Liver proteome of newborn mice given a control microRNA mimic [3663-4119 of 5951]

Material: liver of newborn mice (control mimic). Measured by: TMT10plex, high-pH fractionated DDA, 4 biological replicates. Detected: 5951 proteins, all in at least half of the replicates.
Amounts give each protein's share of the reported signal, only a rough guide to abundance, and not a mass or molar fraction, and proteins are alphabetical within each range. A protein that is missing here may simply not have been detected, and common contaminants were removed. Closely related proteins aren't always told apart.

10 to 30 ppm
* Aak1
* Abhd4
* Abhd6
* Acot7
* Acsl3
* Actbl2
* Actc1
* Adar
* Adss1
* Afg1l
* Afm
* Ahcyl2
* Ahsa2
* Ak1
* Akr1b10
* Aldh3b1
* Alg5
* Alkbh5
* Anapc5
* Angptl6
* Ankrd28
* Ankzf1
* Ap1s1
* Ap2s1
* Apoa5
* Arhgap17
* Arhgef16
* Arhgef7
* Arl6ip1
* Armc8
* Arpin
* Arpp19
* Arxes1
* Atad2
* Atox1
* Atp2a3
* Atp2b2
* Atp2c1
* Atp5f1d
* AW551984
* Banf1
* Bola3
* Bri3bp
* Brix1
* Bst2
* Btk
* C2cd2
* Camsap2
* Cars2
* Cask
* Caskin2
* Cbl
* Cbx1
* Cd151
* Cd63
* Cdk5
* Cdk7
* Ceacam1
* Cela1
* Cfp
* Chchd2
* Chkb
* Chmp6
* Cideb
* Cip2a
* Clptm1
* Cmc1
* Cmc2
* Cmpk2
* Cnot3
* Cnpy2
* Coa3
* Col4a2
* Commd1
* Commd2
* Coq4
* Coq5
* Coq7
* Coro2b
* Cox14
* Cox7a2l
* Cpped1
* Cpsf3
* Cr1l
* Crlf3
* Crtap
* Csn1s1
* Csnk2b
* Csrp2
* Ctc1
* Ctsc
* Ctsf
* Cttnbp2nl
* Cutc
* Cux1
* Cwf19l1
* Cxxc1
* Cyp2a5
* Cyp4f15
* Cyp4v2
* Cyria
* Dapk1
* Dcaf13
* Ddah2
* Ddc
* Ddx3y
* Ddx50
* Dennd10
* Derl1
* Dgcr8
* Dhrs11
* Dhrs3
* Dhx35
* Dhx38
* Dhx8
* Dicer1
* Dlgap4
* Dmd
* Dnajc16
* Dock11
* Dst
* Dusp3
* Dym
* Dync1li2
* Dysf
* Ecsit
* Eed
* Eef1akmt1
* Efr3a
* Eipr1
* Elmo2
* Elp6
* Ephb4
* Ercc2
* Eri1
* Esam
* Exoc6
* Exosc8
* F13b
* Fahd2a
* Fam104a
* Fam114a2
* Fam234a
* Fbxo6
* Fmnl1
* Fstl1
* Ftl1
* Gabarap
* Gabarapl1
* Galnt1
* Gatad2a
* Gfm2
* Gla
* Gmds
* Golga7
* Gpx3
* Grn
* Grwd1
* Gsk3b
* Gstm6
* Gtf3c3
* Gtpbp10
* Hbz
* Herc6
* Hint2
* Hlcs
* Hmga2
* Homer3
* Hspa12b
* Iba57
* Ifit3
* Igf2
* Ikbkg
* Il6st
* Ilvbl
* Impa2
* Incenp
* Inpp5b
* Ints4
* Ints5
* Ints7
* Irgq
* Irs2
* Isg20
* Itch
* Kank3
* Keap1
* Kiaa0319l
* Kiaa2013
* Kif15
* Kin
* Klc1
* Lama5
* Lancl2
* Larp1b
* Lars2
* Lcmt1
* Ldlr
* Lemd2
* Leo1
* Lhpp
* Lias
* Lrch3
* Lrrc57
* Lsg1
* Lsm4
* Luc7l
* Luzp1
* Ly75
* Lyplal1
* Magi1
* Man1b1
* Mavs
* Mdn1
* Med17
* Memo1
* Mettl13
* Mettl16
* Mff
* Mical1
* Micu1
* Micu2
* Mink1
* Miox
* Mknk1
* Mlkl
* Mmab
* Mmp14
* Mndal
* Mospd2
* Mrm3
* Mrpl20
* Mrpl21
* Mrpl27
* Mrps11
* Mrps17
* Mrps21
* Msi2
* Mtif3
* Myl2
* Myl9
* Myo1f
* Myo5b
* Naa10
* Naa16
* Naa40
* Nadk
* Ndc1
* Ndst1
* Ndufb11
* Ndufv3
* Nek9
* Nelfa
* Nelfb
* Nfatc1
* Nfkb2
* Nle1
* Nlrx1
* Nmd3
* Nol10
* Nol6
* Nop10
* Nudt21
* Nudt4
* Nup58
* Oard1
* Olfm4
* Otud4
* Oxr1
* Paip1
* Pan2
* Pars2
* Pbdc1
* Pcbd2
* Pdk4
* Pea15
* Pex26
* Pex3
* Pf4
* Pfkp
* Pglyrp1
* Pglyrp2
* Phkg2
* Pik3c3
* Pld4
* Plekha5
* Plekha6
* Plekho2
* Pola1
* Polr2e
* Ppfibp2
* Ppie
* Ppil1
* Ppil4
* Ppp1r12c
* Ppp1r18
* Ppp2r5e
* Ppp4r1
* Ppp4r2
* Prc1
* Prex1
* Prkci
* Prkrip1
* Prox1
* Prtn3
* Psap
* Psmf1
* Ptgfrn
* Ptpn9
* Uncharacterized protein C1orf198 homolog (Q8C3W1)
* Rab13
* Rab22a
* Rab24
* Rab5b
* Rab8b
* Rabac1
* Rbm12b1
* Rbm42
* Rcor1
* Rdh16f2
* Relch
* Reps1
* Rhob
* Rimoc1
* Rin3
* Rint1
* Ripor1
* Rmnd1
* Rnaset2a
* Rngtt
* Rnps1
* Rps6ka1
* Rptor
* Rras
* Rtf1
* Rtf2
* Rusf1
* Rwdd4
* Sap30bp
* Saraf
* Sbno1
* Scaf1
* Sccpdh
* Sdf4
* Sdhaf4
* Sdr39u1
* Selenok
* Selenot
* Serf2
* Serhl
* Serpina1e
* Serpina3m
* Serpini2
* Sfn
* Sfr1
* Sirt2
* Skap2
* Slc14a1
* Slc20a2
* Slc25a24
* Slc27a1
* Slc2a3
* Slc30a1
* Slc30a10
* Slc33a1
* Slc35b2
* Slc44a1
* Slc6a13
* Slfn9
* Slu7
* Smc5
* Smndc1
* Smpd2
* Smyd5
* Snap29
* Snap47
* Sort1
* Sp100
* Spast
* Spats2l
* Spc25
* Sphk2
* Srl
* St3gal1
* Stat5a
* Stxbp1
* Stxbp6
* Sult2a1
* Supt4h1a
* Supv3l1
* Syf2
* Szrd1
* Tango2
* Tapt1
* Tars3
* Tasor
* Tbc1d5
* Tbcel
* Tbk1
* Tcf25
* Tdrkh
* Tes
* Tex10
* Tgfbrap1
* Tmem106b
* Tmem126a
* Tmem38b
* Tmf1
* Tmtc3
* Tnfaip2
* Tnfaip8
* Tollip
* Tra2a
* Tram1
* Trappc5
* Trim56
* Trim72
* Triobp
* Trp53rka
* Tubb1
* Txndc5
* Uaca
* Ube2e1
* Ube3c
* Ubqln4
* Ugt1a6b
* Unc119
* Uqcc2
* Uros
* Usf1
* Utp18
* Utp4
* Uvrag
* Vps11
* Vps13d
* Vps36
* Vps39
* Vps50
* Vps52
* Wars2
* Wdr37
* Wdr43
* Wdr45b
* Wdr7
* Wipi2
* Xpot
* Yipf5
* Ythdc2
* Zbtb8os
* Zc3hc1
* Zfand2b
* Zfx
* Zfyve19
* Zfyve21
* Zmynd8
* Znf622
* Znfx1